Title: xirp1 – Xin actin-binding repeat-containing protein 1, Danio rerio [Q5PZ43]

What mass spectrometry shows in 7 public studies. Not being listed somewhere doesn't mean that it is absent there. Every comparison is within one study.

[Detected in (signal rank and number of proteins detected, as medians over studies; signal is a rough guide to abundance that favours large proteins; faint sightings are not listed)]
- ventricle; no. 250 of 5000 (1 study)
- atrium; no. 460 of 5300 (1 study)
- larval trunk; no. 830 of 5700 (1 study)
- retina; no. 610 of 1300 (1 study)
- heart; no. 800 of 1200 (1 study)
- eye; no. 1800 of 2700 (1 study)
- embryo; no. 4900 of 7700 (1 study)

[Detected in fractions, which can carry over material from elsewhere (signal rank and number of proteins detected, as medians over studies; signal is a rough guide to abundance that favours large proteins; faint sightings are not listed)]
- lens, nucleus; no. 290 of 1500 (1 study)
- lens, cortex; no. 450 of 1600 (1 study)